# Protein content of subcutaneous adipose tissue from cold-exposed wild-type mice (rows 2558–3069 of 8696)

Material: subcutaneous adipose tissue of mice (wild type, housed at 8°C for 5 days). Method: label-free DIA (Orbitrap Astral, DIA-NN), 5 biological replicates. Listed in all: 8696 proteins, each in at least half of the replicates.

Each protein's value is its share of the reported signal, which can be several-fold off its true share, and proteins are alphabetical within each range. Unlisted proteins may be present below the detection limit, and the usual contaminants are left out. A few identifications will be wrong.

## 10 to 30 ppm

| Gene name | Protein name |
| --- | --- |
| Aarsd1 | Alanyl-tRNA editing protein Aarsd1 |
| Abca6 | ATP-binding cassette sub-family A member 6 |
| Abca9 | ATP-binding cassette sub-family A member 9 |
| Abhd4 | (Lyso)-N-acylphosphatidylethanolamine lipase |
| Abraxas2 | BRISC complex subunit Abraxas 2 |
| Acbd3 | Golgi resident protein GCP60 |
| Acsf3 | Malonate--CoA ligase ACSF3, mitochondrial |
| Actl6a | Actin-like protein 6A |
| Adprh | ADP-ribosylhydrolase ARH1 |
| Agfg1 | Arf-GAP domain and FG repeat-containing protein 1 |
| Akr1c18 | Aldo-keto reductase family 1 member C18 |
| Aldh1a3 | Retinaldehyde dehydrogenase 3 |
| Ambp | Protein AMBP |
| Ampd3 | AMP deaminase 3 |
| Amy1 | Alpha-amylase 1 |
| Ankrd44 | Serine/threonine-protein phosphatase 6 regulatory ankyrin repeat subunit B |
| Anp32e | Acidic leucine-rich nuclear phosphoprotein 32 family member E |
| Apom | Apolipoprotein M |
| App | Amyloid-beta precursor protein |
| Aqr | RNA helicase aquarius |
| Araf | Serine/threonine-protein kinase A-Raf |
| Arfip1 | Arfaptin-1 |
| Arhgap17 | Rho GTPase-activating protein 17 |
| Arhgap29 | Rho GTPase-activating protein 29 |
| Armc6 | Armadillo repeat-containing protein 6 |
| Armcx2 | Armadillo repeat-containing X-linked protein 2 |
| Armh3 | Armadillo-like helical domain-containing protein 3 |
| Arpc1a | Actin-related protein 2/3 complex subunit 1A |
| Arpin | Arpin |
| Arrb1 | Beta-arrestin-1 |
| Aspg | 60 kDa lysophospholipase |
| Ate1 | Arginyl-tRNA--protein transferase 1 |
| Atg3 | Ubiquitin-like-conjugating enzyme ATG3 |
| Atp1b1 | Sodium/potassium-transporting ATPase subunit beta-1 |
| Atp6ap1 | V-type proton ATPase subunit S1 |
| Atp9a | Probable phospholipid-transporting ATPase IIA |
| Atpaf2 | ATP synthase mitochondrial F1 complex assembly factor 2 |
| Bak1 | Bcl-2 homologous antagonist/killer |
| Bclaf1 | Bcl-2-associated transcription factor 1 |
| Bet1 | BET1 homolog |
| Birc6 | Dual E2 ubiquitin-conjugating enzyme/E3 ubiquitin-protein ligase BIRC6 |
| Bles03 | UPF0696 protein C11orf68 homolog |
| Bub3 | Mitotic checkpoint protein BUB3 |
| Bzw2 | eIF5-mimic protein 1 |
| C1qc | Complement C1q subcomponent subunit C |
| C1s1 | Complement C1s-1 subcomponent |
| C2cd2l | Phospholipid transfer protein C2CD2L |
| C8b | Complement component C8 beta chain |
| C8g | Complement component C8 gamma chain |
| Cad | Multifunctional protein CAD |
| Camk1 | Calcium/calmodulin-dependent protein kinase type 1 |
| Camk2g | Calcium/calmodulin-dependent protein kinase type II subunit gamma |
| Camlg | Guided entry of tail-anchored proteins factor CAMLG |
| Caskin2 | Caskin-2 |
| Ccdc51 | Mitochondrial potassium channel |
| Ccdc6 | Coiled-coil domain-containing protein 6 |
| Ccdc93 | Coiled-coil domain-containing protein 93 |
| Cd34 | Hematopoietic progenitor cell antigen CD34 |
| Cd38 | ADP-ribosyl cyclase/cyclic ADP-ribose hydrolase 1 |
| Cd93 | Complement component C1q receptor |
| Cdk11b | Cyclin-dependent kinase 11B |
| Ces2c | Acylcarnitine hydrolase |
| Chkb | Choline/ethanolamine kinase |
| Chmp1b1 | Charged multivesicular body protein 1B1 |
| Chordc1 | Cysteine and histidine-rich domain-containing protein 1 |
| Ckap5 | Cytoskeleton-associated protein 5 |
| Clec16a | Protein CLEC16A |
| Clec4a | C-type lectin domain family 4 member A |
| Clic5 | Chloride intracellular channel protein 5 |
| Clptm1 | Putative lipid scramblase CLPTM1 |
| Cnot10 | CCR4-NOT transcription complex subunit 10 |
| Cnot3 | CCR4-NOT transcription complex subunit 3 |
| Cnpy3 | Protein canopy homolog 3 |
| Cog8 | Conserved oligomeric Golgi complex subunit 8 |
| Colgalt1 | Procollagen galactosyltransferase 1 |
| Copz2 | Coatomer subunit zeta-2 |
| Coq6 | Ubiquinone biosynthesis monooxygenase COQ6, mitochondrial |
| Coro2b | Coronin-2B |
| Cpped1 | Serine/threonine-protein phosphatase CPPED1 |
| Crip1 | Cysteine-rich protein 1 |
| Crkl | Crk-like protein |
| Crot | Peroxisomal carnitine O-octanoyltransferase |
| Cryab | Alpha-crystallin B chain |
| Csnk2a1 | Casein kinase II subunit alpha |
| Ctr9 | RNA polymerase-associated protein CTR9 homolog |
| Ctsh | Pro-cathepsin H |
| Cttnbp2nl | CTTNBP2 N-terminal-like protein |
| Cul4b | Cullin-4B |
| Cutc | Copper homeostasis protein cutC homolog |
| Cybc1 | Cytochrome b-245 chaperone 1 |
| Cyp51a1 | Lanosterol 14-alpha demethylase |
| Cyria | CYFIP-related Rac1 interactor A |
| Dbn1 | Drebrin |
| Dctn4 | Dynactin subunit 4 |
| Dcxr | L-xylulose reductase |
| Ddah2 | Putative hydrolase DDAH2 |
| Ddhd2 | Triacylglycerol hydrolase DDHD2 |
| Ddrgk1 | DDRGK domain-containing protein 1 |
| Ddx19a | ATP-dependent RNA helicase DDX19A |
| Ddx3x | ATP-dependent RNA helicase DDX3X |
| Dennd10 | DENN domain-containing protein 10 |
| Diaph2 | Protein diaphanous homolog 2 |
| Dip2b | Disco-interacting protein 2 homolog B |
| Dmac1 | Distal membrane-arm assembly complex protein 1 |
| Dmd | Dystrophin |
| Dnajb4 | DnaJ homolog subfamily B member 4 |
| Dnajc8 | DnaJ homolog subfamily C member 8 |
| Dnmt3a | DNA (cytosine-5)-methyltransferase 3A |
| Dock10 | Dedicator of cytokinesis protein 10 |
| Dolpp1 | Dolichyldiphosphatase 1 |
| Dpep2 | Dipeptidase 2 |
| Dpm3 | Dolichol-phosphate mannosyltransferase subunit 3 |
| Dpp7 | Dipeptidyl peptidase 2 |
| Dpp9 | Dipeptidyl peptidase 9 |
| Drg2 | Developmentally-regulated GTP-binding protein 2 |
| Dtymk | Thymidylate kinase |
| Dym | Dymeclin |
| Ece1 | Endothelin-converting enzyme 1 |
| Ecsit | Evolutionarily conserved signaling intermediate in Toll pathway, mitochondrial |
| Eif3k | Eukaryotic translation initiation factor 3 subunit K |
| Eif4g3 | Eukaryotic translation initiation factor 4 gamma 3 |
| Elp1 | Elongator complex protein 1 |
| Emc3 | ER membrane protein complex subunit 3 |
| Emilin2 | EMILIN-2 |
| Eml3 | Echinoderm microtubule-associated protein-like 3 |
| Endog | Endonuclease G, mitochondrial |
| Eng | Endoglin |
| Enoph1 | Enolase-phosphatase E1 |
| Ep400 | E1A-binding protein p400 |
| Ephb6 | Ephrin type-B receptor 6 |
| Epn2 | Epsin-2 |
| Eppk1 | Epiplakin |
| Ewsr1 | RNA-binding protein EWS |
| Ezr | Ezrin |
| F10 | Coagulation factor X |
| F13b | Coagulation factor XIII B chain |
| Fam210a | Protein FAM210A |
| Fam98b | Protein FAM98B |
| Fbln1 | Fibulin-1 |
| Fbxo6 | F-box only protein 6 |
| Fdxr | NADPH:adrenodoxin oxidoreductase, mitochondrial |
| Fhl3 | Four and a half LIM domains protein 3 |
| Fip1l1 | Pre-mRNA 3'-end-processing factor FIP1 |
| Fkbp15 | FK506-binding protein 15 |
| Flad1 | FAD synthase |
| Fmc1 | Protein FMC1 homolog |
| G6pc3 | Glucose-6-phosphatase 3 |
| Ganc | Neutral alpha-glucosidase C |
| Gatd1 | Glutamine amidotransferase-like class 1 domain-containing protein 1 |
| Gbp6 | Guanylate-binding protein 6 |
| Gcat | 2-amino-3-ketobutyrate coenzyme A ligase, mitochondrial |
| Gclm | Glutamate--cysteine ligase regulatory subunit |
| Gfer | FAD-linked sulfhydryl oxidase ALR |
| Gfpt2 | Glutamine--fructose-6-phosphate aminotransferase [isomerizing] 2 |
| Gga1 | ADP-ribosylation factor-binding protein GGA1 |
| Gm2a | Ganglioside GM2 activator |
| Gmppa | Mannose-1-phosphate guanylyltransferase regulatory subunit alpha |
| Gne | Bifunctional UDP-N-acetylglucosamine 2-epimerase/N-acetylmannosamine kinase |
| Gnmt | Glycine N-methyltransferase |
| Golga2 | Golgin subfamily A member 2 |
| Gosr2 | Golgi SNAP receptor complex member 2 |
| Gpaa1 | GPI-anchor transamidase component GPAA1 |
| Gpat4 | Glycerol-3-phosphate acyltransferase 4 |
| Gpnmb | Transmembrane glycoprotein NMB |
| Grap | GRB2-related adapter protein |
| Gsdme | Gasdermin-E |
| Gtf2i | General transcription factor II-I |
| Gtpbp4 | GTP-binding protein 4 |
| Guk1 | Guanylate kinase |
| Gulp1 | PTB domain-containing engulfment adapter protein 1 |
| H2-Aa | H-2 class II histocompatibility antigen, A-U alpha chain |
| Hal | Histidine ammonia-lyase |
| Hbs1l | HBS1-like protein |
| Hcar1 | Hydroxycarboxylic acid receptor 1 |
| Hcls1 | Hematopoietic lineage cell-specific protein |
| Hectd1 | E3 ubiquitin-protein ligase HECTD1 |
| Hgsnat | Heparan-alpha-glucosaminide N-acetyltransferase |
| Hmbs | Porphobilinogen deaminase |
| Hmgb3 | High mobility group protein B3 |
| Hmox1 | Heme oxygenase 1 |
| Hpcal1 | Hippocalcin-like protein 1 |
| Hpgd | 15-hydroxyprostaglandin dehydrogenase [NAD(+)] |
| Hspa14 | Heat shock 70 kDa protein 14 |
| Hspa4l | Heat shock 70 kDa protein 4L |
| Hsph1 | Heat shock protein 105 kDa |
| Hycc1 | Hyccin |
| Ifi204 | Interferon-activable protein 204 |
| Ifi205a | Interferon-activable protein 205-A |
| Ilvbl | 2-hydroxyacyl-CoA lyase 2 |
| Insr | Insulin receptor |
| Ints5 | Integrator complex subunit 5 |
| Iqsec1 | IQ motif and SEC7 domain-containing protein 1 |
| Irgq | Immunity-related GTPase family Q protein |
| Itgav | Integrin alpha-V |
| Itgb4 | Integrin beta-4 |
| Itm2b | Integral membrane protein 2B |
| Itpa | Inosine triphosphate pyrophosphatase |
| Itpr3 | Inositol 1,4,5-trisphosphate-gated calcium channel ITPR3 |
| Itsn1 | Intersectin-1 |
| Ivns1abp | Influenza virus NS1A-binding protein homolog |
| Jcad | Junctional cadherin 5-associated protein |
| Keap1 | Kelch-like ECH-associated protein 1 |
| Kif13a | Kinesin-like protein KIF13A |
| Klc4 | Kinesin light chain 4 |
| Klhl9 | Kelch-like protein 9 |
| Kpna1 | Importin subunit alpha-5 |
| Kpna6 | Importin subunit alpha-7 |
| Lamtor1 | Ragulator complex protein LAMTOR1 |
| Lancl1 | Glutathione S-transferase LANCL1 |
| Larp1 | La-related protein 1 |
| Lgals9 | Galectin-9 |
| Limch1 | LIM and calponin homology domains-containing protein 1 |
| Lin7c | Protein lin-7 homolog C |
| Lipg | Endothelial lipase |
| Lmcd1 | LIM and cysteine-rich domains protein 1 |
| Lmf1 | Lipase maturation factor 1 |
| Lmf2 | Lipase maturation factor 2 |
| Lnpk | Endoplasmic reticulum junction formation protein lunapark |
| Lonp2 | Lon protease homolog 2, peroxisomal |
| Loxl1 | Lysyl oxidase homolog 1 |
| Lrrc8a | Volume-regulated anion channel subunit LRRC8A |
| Lsm14a | Protein LSM14 homolog A |
| Ltn1 | E3 ubiquitin-protein ligase listerin |
| Lyst | Lysosomal-trafficking regulator |
| Magoh/Magohb | Protein mago nashi homolog |
| Maip1 | m-AAA protease-interacting protein 1, mitochondrial |
| Man2b1 | Lysosomal alpha-mannosidase |
| Man2c1 | Alpha-mannosidase 2C1 |
| Map1a | Microtubule-associated protein 1A |
| Map1s | Microtubule-associated protein 1S |
| Map2k3 | Dual specificity mitogen-activated protein kinase kinase 3 |
| Map3k20 | Mitogen-activated protein kinase kinase kinase 20 |
| Mapk9 | Mitogen-activated protein kinase 9 |
| Mavs | Mitochondrial antiviral-signaling protein |
| Mboat7 | Membrane-bound acylglycerophosphatidylinositol O-acyltransferase MBOAT7 |
| Mdp1 | Magnesium-dependent phosphatase 1 |
| Mia3 | Transport and Golgi organization protein 1 homolog |
| Mif4gd | MIF4G domain-containing protein |
| Mix23 | Protein MIX23 |
| Mmab | Corrinoid adenosyltransferase MMAB |
| Mndal | Myeloid cell nuclear differentiation antigen-like protein |
| Mocs3 | Adenylyltransferase and sulfurtransferase MOCS3 |
| Mospd1 | Motile sperm domain-containing protein 1 |
| Mov10 | Putative helicase MOV-10 |
| Mprip | Myosin phosphatase Rho-interacting protein |
| Mrpl10 | Large ribosomal subunit protein uL10m |
| Mrpl21 | Large ribosomal subunit protein bL21m |
| Mrpl4 | Large ribosomal subunit protein uL4m |
| Mrpl41 | Large ribosomal subunit protein mL41 |
| Mrpl46 | Large ribosomal subunit protein mL46 |
| Mrps34 | Small ribosomal subunit protein mS34 |
| Mrps5 | Small ribosomal subunit protein uS5m |
| Mrps9 | Small ribosomal subunit protein uS9m |
| Mrrf | Ribosome-recycling factor, mitochondrial |
| Mrtfb | Myocardin-related transcription factor B |
| Msto1 | Protein misato homolog 1 |
| Mta2 | Metastasis-associated protein MTA2 |
| Mtarc1 | Mitochondrial amidoxime-reducing component 1 |
| Mtmr2 | Phosphatidylinositol-3,5-bisphosphate 3-phosphatase MTMR2 |
| Mtpn | Myotrophin |
| Mtx2 | Metaxin-2 |
| Nadk2 | NAD kinase 2, mitochondrial |
| Nceh1 | Neutral cholesterol ester hydrolase 1 |
| Ndufa1 | NADH dehydrogenase [ubiquinone] 1 alpha subcomplex subunit 1 |
| Ndufa3 | NADH dehydrogenase [ubiquinone] 1 alpha subcomplex subunit 3 |
| Ndufaf2 | NADH dehydrogenase [ubiquinone] 1 alpha subcomplex assembly factor 2 |
| Ndufb1 | NADH dehydrogenase [ubiquinone] 1 beta subcomplex subunit 1 |
| Necap2 | Adaptin ear-binding coat-associated protein 2 |
| Nefh | Neurofilament heavy polypeptide |
| Nisch | Nischarin |
| Nmt2 | Glycylpeptide N-tetradecanoyltransferase 2 |
| Nqo1 | NAD(P)H dehydrogenase [quinone] 1 |
| Nrbf2 | Nuclear receptor-binding factor 2 |
| Nrbp2 | Nuclear receptor-binding protein 2 |
| Nrp1 | Neuropilin-1 |
| Nsfl1c | NSFL1 cofactor p47 |
| Nsun2 | RNA cytosine C(5)-methyltransferase NSUN2 |
| Nt5c2 | Cytosolic purine 5'-nucleotidase |
| Nudcd2 | NudC domain-containing protein 2 |
| Nudt16 | U8 snoRNA-decapping enzyme |
| Nudt21 | Cleavage and polyadenylation specificity factor subunit 5 |
| Nudt3 | Diphosphoinositol polyphosphate phosphohydrolase 1 |
| Nudt4 | Diphosphoinositol polyphosphate phosphohydrolase 2 |
| Nudt9 | ADP-ribose pyrophosphatase, mitochondrial |
| Ociad1 | OCIA domain-containing protein 1 |
| Ogfr | Opioid growth factor receptor |
| Opa3 | Optic atrophy 3 protein homolog |
| Osbpl8 | Oxysterol-binding protein-related protein 8 |
| Oxa1l | Mitochondrial inner membrane protein OXA1L |
| Oxsm | 3-oxoacyl-[acyl-carrier-protein] synthase, mitochondrial |
| P01750 | Ig heavy chain V region 102 |
| P01801 | Ig heavy chain V-III region J606 |
| Pabpn1 | Polyadenylate-binding protein 2 |
| Pald1 | Paladin |
| Pals2 | Protein PALS2 |
| Paox | Peroxisomal N(1)-acetyl-spermine/spermidine oxidase |
| Parvb | Beta-parvin |
| Pcolce | Procollagen C-endopeptidase enhancer 1 |
| Pcyt2 | Ethanolamine-phosphate cytidylyltransferase |
| Pdk1 | [Pyruvate dehydrogenase (acetyl-transferring)] kinase isozyme 1, mitochondrial |
| Pdpr | Pyruvate dehydrogenase phosphatase regulatory subunit, mitochondrial |
| Pds5b | Sister chromatid cohesion protein PDS5 homolog B |
| Peg3 | Paternally-expressed gene 3 protein |
| Pex11a | Peroxisomal membrane protein 11A |
| Pex3 | Peroxisomal biogenesis factor 3 |
| Pf4 | Platelet factor 4 |
| Pfdn2 | Prefoldin subunit 2 |
| Pfn2 | Profilin-2 |
| Pgam5 | Serine/threonine-protein phosphatase PGAM5, mitochondrial |
| Pgghg | Protein-glucosylgalactosylhydroxylysine glucosidase |
| Pgm5 | Phosphoglucomutase-like protein 5 |
| Pgrmc1 | Membrane-associated progesterone receptor component 1 |
| Phf11 | PHD finger protein 11 |
| Phka2 | Phosphorylase b kinase regulatory subunit alpha, liver isoform |
| Pik3c3 | Phosphatidylinositol 3-kinase catalytic subunit type 3 |
| Pip4k2a | Phosphatidylinositol 5-phosphate 4-kinase type-2 alpha |
| Pip4k2c | Phosphatidylinositol 5-phosphate 4-kinase type-2 gamma |
| Pir | Pirin |
| Pkp4 | Plakophilin-4 |
| Plcb3 | 1-phosphatidylinositol 4,5-bisphosphate phosphodiesterase beta-3 |
| Pld4 | 5'-3' exonuclease PLD4 |
| Pnpo | Pyridoxine-5'-phosphate oxidase |
| Poglut1 | Protein O-glucosyltransferase 1 |
| Poldip2 | Polymerase delta-interacting protein 2 |
| Polr2e | DNA-directed RNA polymerases I, II, and III subunit RPABC1 |
| Ppif | Peptidyl-prolyl cis-trans isomerase F, mitochondrial |
| Ppil1 | Peptidyl-prolyl cis-trans isomerase-like 1 |
| Ppox | Protoporphyrinogen oxidase |
| Ppp1cc | Serine/threonine-protein phosphatase PP1-gamma catalytic subunit |
| Ppp1r12a | Protein phosphatase 1 regulatory subunit 12A |
| Ppp6r3 | Serine/threonine-protein phosphatase 6 regulatory subunit 3 |
| Prmt5 | Protein arginine N-methyltransferase 5 |
| Psmd10 | 26S proteasome non-ATPase regulatory subunit 10 |
| Psmd9 | 26S proteasome non-ATPase regulatory subunit 9 |
| Pspc1 | Paraspeckle component 1 |
| Ptcd3 | Small ribosomal subunit protein mS39 |
| Pten | Phosphatidylinositol 3,4,5-trisphosphate 3-phosphatase and dual-specificity protein phosphatase PTEN |
| Pter | N-acetyltaurine hydrolase |
| Ptgir | Prostacyclin receptor |
| Ptk2b | Protein-tyrosine kinase 2-beta |
| Ptp4a2 | Protein tyrosine phosphatase type IVA 2 |
| Ptpn1 | Tyrosine-protein phosphatase non-receptor type 1 |
| Ptpn23 | Tyrosine-protein phosphatase non-receptor type 23 |
| Ptpra | Receptor-type tyrosine-protein phosphatase alpha |
| Ptprc | Receptor-type tyrosine-protein phosphatase C |
| Pxmp2 | Peroxisomal membrane protein 2 |
| Pycr2 | Pyrroline-5-carboxylate reductase 2 |
| Pygm | Glycogen phosphorylase, muscle form |
| Pym1 | Partner of Y14 and mago |
| Qsox2 | Sulfhydryl oxidase 2 |
| Rabggta | Geranylgeranyl transferase type-2 subunit alpha |
| Rac2 | Ras-related C3 botulinum toxin substrate 2 |
| Ralgapa1 | Ral GTPase-activating protein subunit alpha-1 |
| Rangap1 | Ran GTPase-activating protein 1 |
| Rasgrf2 | Ras-specific guanine nucleotide-releasing factor 2 |
| Rasgrp2 | RAS guanyl-releasing protein 2 |
| Raver1 | Ribonucleoprotein PTB-binding 1 |
| Rbks | Ribokinase |
| Rbm14 | RNA-binding protein 14 |
| Rbms2 | RNA-binding motif, single-stranded-interacting protein 2 |
| Rbpms | RNA-binding protein with multiple splicing |
| Rcbtb2 | RCC1 and BTB domain-containing protein 2 |
| Retreg3 | Reticulophagy regulator 3 |
| Rgl1 | Ral guanine nucleotide dissociation stimulator-like 1 |
| Rictor | Rapamycin-insensitive companion of mTOR |
| Rmc1 | Regulator of MON1-CCZ1 complex |
| Rnasel | 2-5A-dependent ribonuclease |
| Rnf213 | E3 ubiquitin-protein ligase RNF213 |
| Rogdi | Protein rogdi homolog |
| Romo1 | Reactive oxygen species modulator 1 |
| Rpe | Ribulose-phosphate 3-epimerase |
| Rpia | Ribose-5-phosphate isomerase |
| Rpl22l1 | Ribosomal protein eL22-like 1 |
| Saa4 | Serum amyloid A-4 protein |
| Samd9l | Sterile alpha motif domain-containing protein 9-like |
| Sap18 | Histone deacetylase complex subunit SAP18 |
| Sbf1 | Myotubularin-related protein 5 |
| Sbf2 | Myotubularin-related protein 13 |
| Sco1 | Protein SCO1 homolog, mitochondrial |
| Scrib | Protein scribble homolog |
| Scyl1 | N-terminal kinase-like protein |
| Sdf2 | Stromal cell-derived factor 2 |
| Sdf2l1 | Stromal cell-derived factor 2-like protein 1 |
| Sdr39u1 | Epimerase family protein SDR39U1 |
| Sec14l1 | SEC14-like protein 1 |
| Sec16a | Protein transport protein Sec16A |
| Sec24a | Protein transport protein Sec24A |
| Seh1l | Nucleoporin SEH1 |
| Sel1l | Protein sel-1 homolog 1 |
| Selenos | Selenoprotein S |
| Serinc1 | Serine incorporator 1 |
| Serpinb1a | Leukocyte elastase inhibitor A |
| Sf1 | Splicing factor 1 |
| Sf3a1 | Splicing factor 3A subunit 1 |
| Sf3b2 | Splicing factor 3B subunit 2 |
| Sfxn2 | Sideroflexin-2 |
| Sh2b2 | SH2B adapter protein 2 |
| Sh2d3c | SH2 domain-containing protein 3C |
| Sh3kbp1 | SH3 domain-containing kinase-binding protein 1 |
| Shank3 | SH3 and multiple ankyrin repeat domains protein 3 |
| Shmt1 | Serine hydroxymethyltransferase, cytosolic |
| Siglec1 | Sialoadhesin |
| Sik2 | Serine/threonine-protein kinase SIK2 |
| Skic8 | Superkiller complex protein 8 |
| Slc12a4 | Solute carrier family 12 member 4 |
| Slc12a9 | Solute carrier family 12 member 9 |
| Slc16a10 | Monocarboxylate transporter 10 |
| Slc25a42 | Mitochondrial coenzyme A transporter SLC25A42 |
| Slc27a4 | Long-chain fatty acid transport protein 4 |
| Slc30a7 | Zinc transporter 7 |
| Slc33a1 | Acetyl-coenzyme A transporter 1 |
| Slc44a1 | Choline transporter-like protein 1 |
| Slc44a2 | Choline transporter-like protein 2 |
| Slc66a3 | Solute carrier family 66 member 3 |
| Slc7a6os | Probable RNA polymerase II nuclear localization protein SLC7A6OS |
| Slco2b1 | Solute carrier organic anion transporter family member 2B1 |
| Slfn5 | Schlafen family member 5 |
| Smad3 | Mothers against decapentaplegic homolog 3 |
| Smarca5 | SWI/SNF-related matrix-associated actin-dependent regulator of chromatin subfamily A member 5 |
| Smarcc2 | SWI/SNF complex subunit SMARCC2 |
| Smc1a | Structural maintenance of chromosomes protein 1A |
| Smchd1 | Structural maintenance of chromosomes flexible hinge domain-containing protein 1 |
| Smg1 | Serine/threonine-protein kinase SMG1 |
| Smu1 | WD40 repeat-containing protein SMU1 |
| Snap23 | Synaptosomal-associated protein 23 |
| Snap47 | Synaptosomal-associated protein 47 |
| Snf8 | Vacuolar-sorting protein SNF8 |
| Snrnp40 | U5 small nuclear ribonucleoprotein 40 kDa protein |
| Snrpb2 | U2 small nuclear ribonucleoprotein B'' |
| Snu13 | NHP2-like protein 1 |
| Sorbs3 | Vinexin |
| Srgap2 | SLIT-ROBO Rho GTPase-activating protein 2 |
| Srp14 | Signal recognition particle 14 kDa protein |
| Srrm2 | Serine/arginine repetitive matrix protein 2 |
| Srsf10 | Serine/arginine-rich splicing factor 10 |
| Stag1 | Cohesin subunit SA-1 |
| Stk10 | Serine/threonine-protein kinase 10 |
| Stk24 | Serine/threonine-protein kinase 24 |
| Stub1 | E3 ubiquitin-protein ligase CHIP |
| Stx16 | Syntaxin-16 |
| Stx18 | Syntaxin-18 |
| Stx5 | Syntaxin-5 |
| Stx8 | Syntaxin-8 |
| Stxbp1 | Syntaxin-binding protein 1 |
| Stxbp5 | Syntaxin-binding protein 5 |
| Stxbp6 | Syntaxin-binding protein 6 |
| Sucnr1 | Succinate receptor 1 |
| Supt6h | Transcription elongation factor SPT6 |
| Supv3l1 | ATP-dependent RNA helicase SUPV3L1, mitochondrial |
| Svil | Supervillin |
| Syk | Tyrosine-protein kinase SYK |
| Synm | Synemin |
| Tacc1 | Transforming acidic coiled-coil-containing protein 1 |
| Tanc1 | Protein TANC1 |
| Tbc1d17 | TBC1 domain family member 17 |
| Tbcc | Tubulin-specific chaperone C |
| Tbl1x | F-box-like/WD repeat-containing protein TBL1X |
| Tdrd7 | Tudor domain-containing protein 7 |
| Tgoln1 | Trans-Golgi network integral membrane protein 1 |
| Thoc5 | THO complex subunit 5 homolog |
| Timm23 | Mitochondrial import inner membrane translocase subunit Tim23 |
| Tlnrd1 | Talin rod domain-containing protein 1 |
| Tma7 | Translation machinery-associated protein 7 |
| Tmem19 | Transmembrane protein 19 |
| Tmem254 | Transmembrane protein 254 |
| Tmem41a | Transmembrane protein 41A |
| Tmem70 | Transmembrane protein 70, mitochondrial |
| Tmx4 | Thioredoxin-related transmembrane protein 4 |
| Tnpo3 | Transportin-3 |
| Tor1aip2 | Torsin-1A-interacting protein 2 |
| Tor1b | Torsin-1B |
| Tradd | Tumor necrosis factor receptor type 1-associated DEATH domain protein |
| Trappc2l | Trafficking protein particle complex subunit 2-like protein |
| Trappc9 | Trafficking protein particle complex subunit 9 |
| Trim16 | Tripartite motif-containing protein 16 |
| Trim67 | Tripartite motif-containing protein 67 |
| Trip10 | Cdc42-interacting protein 4 |
| Trip6 | Thyroid receptor-interacting protein 6 |
| Trp53i11 | Tumor protein p53-inducible protein 11 |
| Trub1 | Pseudouridylate synthase TRUB1 |
| Tubal3 | Tubulin alpha chain-like 3 |
| U2af1 | Splicing factor U2AF 35 kDa subunit |
| Uba5 | Ubiquitin-like modifier-activating enzyme 5 |
| Uba6 | Ubiquitin-like modifier-activating enzyme 6 |
| Ubap2l | Ubiquitin-associated protein 2-like |
| Ube3a | Ubiquitin-protein ligase E3A |
| Ube3c | Ubiquitin-protein ligase E3C |
| Ube4a | Ubiquitin conjugation factor E4 A |
| Ubl4a | Ubiquitin-like protein 4A |
| Ubl5 | Ubiquitin-like protein 5 |
| Ublcp1 | Ubiquitin-like domain-containing CTD phosphatase 1 |
| Ubxn6 | UBX domain-containing protein 6 |
| Uchl5 | Ubiquitin carboxyl-terminal hydrolase isozyme L5 |
| Ucp3 | Putative mitochondrial transporter UCP3 |
| Unc45a | Protein unc-45 homolog A |
| Usp15 | Ubiquitin carboxyl-terminal hydrolase 15 |
| Usp4 | Ubiquitin carboxyl-terminal hydrolase 4 |
| Usp7 | Ubiquitin carboxyl-terminal hydrolase 7 |
| Vbp1 | Prefoldin subunit 3 |
| Vegfa | Vascular endothelial growth factor A, long form |
| Vps13a | Intermembrane lipid transfer protein VPS13A |
| Vps26c | Vacuolar protein sorting-associated protein 26C |
| Washc5 | WASH complex subunit 5 |
| Wasl | Actin nucleation-promoting factor WASL |
| Wdfy1 | WD repeat and FYVE domain-containing protein 1 |
| Wdr37 | WD repeat-containing protein 37 |
| Wdr45b | WD repeat domain phosphoinositide-interacting protein 3 |
| Wdr7 | WD repeat-containing protein 7 |
| Xpo7 | Exportin-7 |
| Xrn2 | 5'-3' exoribonuclease 2 |
| Yes1 | Tyrosine-protein kinase Yes |
| Zc3hav1 | Zinc finger CCCH-type antiviral protein 1 |